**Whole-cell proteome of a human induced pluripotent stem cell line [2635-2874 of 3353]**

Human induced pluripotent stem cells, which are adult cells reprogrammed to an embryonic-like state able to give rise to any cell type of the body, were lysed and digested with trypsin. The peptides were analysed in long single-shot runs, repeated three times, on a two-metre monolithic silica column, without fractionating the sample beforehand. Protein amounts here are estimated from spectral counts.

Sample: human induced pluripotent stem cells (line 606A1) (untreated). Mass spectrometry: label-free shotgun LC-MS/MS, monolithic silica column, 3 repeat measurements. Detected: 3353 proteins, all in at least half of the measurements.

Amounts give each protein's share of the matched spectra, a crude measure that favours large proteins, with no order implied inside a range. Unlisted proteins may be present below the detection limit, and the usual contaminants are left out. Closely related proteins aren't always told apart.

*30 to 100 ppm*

  AACS
  AAMP
  ADPGK
  ADPRS
  AIP
  ALCAM
  ALG6
  ANAPC4
  ANKZF1
  ANLN
  ANO10
  AP1S2
  AP2S1
  ARL6IP1
  ARMC10
  ARMC8
  ARPC5
  ASAH1
  ASCC2
  ATOX1
  ATP6V0A1
  BAG4
  BCAP31
  BCKDHA
  BCS1L
  BPHL
  BRD7
  C11orf54
  C11orf98
  CASK
  CCS
  CDK12
  CDK2
  CFAP298
  CHD1
  CHMP4A
  CLIP2
  CLPX
  CLYBL
  CNN1
  COA7
  COL18A1
  COL6A1
  COLGALT1
  COQ5
  CSK
  CSNK1A1L
  CTH
  CUL5
  DESI2
  DHTKD1
  DHX8
  DICER1
  DNAAF10
  DPM3
  DTD1
  EED
  EIF2B1
  EIF2B5
  ELOVL5
  ELP3
  EMC8
  ERBB2
  EXOC7
  FAHD1
  FAM118B
  FBXO2
  FBXO22
  FHL2
  FOXRED1
  FTH1
  FTL
  FXN
  GALK1
  GCDH
  GEMIN2
  GID8
  GIT1
  GLUL
  GMDS
  GNA13
  GNG10
  GPN1
  GRIPAP1
  GRPEL1
  GSTM4
  GTF2E1
  GTF2H4
  HEBP2
  HECTD1
  HINT2
  HLTF
  HS1BP3
  IMP4
  INTS6
  ISCA2
  ITGB5
  ITM2C
  KDM5B
  KIF1A
  KIF23
  KIN
  KLHL7
  LEMD3
  LEO1
  LIN28B
  LIN7A
  LPP
  LRRFIP2
  LSM1
  LSR
  LTV1
  M6PR
  MACROD1
  MANBA
  MAP1LC3B2
  MAP2
  MAP2K6
  MAPK14
  MEAK7
  MEMO1
  MEPCE
  MFN1
  MFN2
  MGME1
  MICAL1
  MNAT1
  MOB1A
  MRPL13
  MRPL27
  MRPL46
  MRPL48
  MVD
  MYL6B
  NAPG
  NARS2
  NDUFA12
  NDUFA2
  NDUFB5
  NEK9
  NELFE
  NEMF
  NOB1
  NOSIP
  NSA2
  NUDCD2
  NUDT1
  NUDT16
  OSBPL10
  OXA1L
  P3H4
  PDZD11
  PELO
  PEX14
  PHC1
  PHF3
  PHLPP1
  PIGT
  PLEKHA5
  PLIN2
  PLXNA1
  PML
  PMS1
  PMVK
  POLB
  POLR2L
  PPIE
  PPP1R10
  PPP1R21
  PPP4R2
  PRORP
  PSMD9
  PSMG2
  PTRHD1
  PUDP
  RABL3
  RBM19
  RIOX1
  ROCK1
  RPRD2
  RPS6KA3
  RRAGA
  RRAGC
  SAP30
  SAR1B
  SCOC
  SDAD1
  SFSWAP
  SLX9
  SMG1
  SMN1
  SMYD5
  SNX8
  SPAG9
  SPOUT1
  SPTBN2
  ST13P5
  STAM
  STXBP1
  SUDS3
  SUMF2
  SUPV3L1
  TATDN1
  TBCC
  TBPL1
  THOC5
  THUMPD3
  TIMM17B
  TOMM20
  TOMM5
  TOX4
  TPMT
  TPRKB
  TRAPPC1
  TRAPPC3
  TRAPPC4
  TRIM2
  TRIR
  TTF2
  TTN
  TYMS
  UACA
  UBA5
  UBE2D1
  UBE4A
  UBL5
  UFC1
  UFD1
  UGT8
  UQCR10
  USP24
  VKORC1
  WASHC4
  WDR4
  WDR44
  WDR46
  WDR70
  WRN
  XPNPEP3
  ZC3H18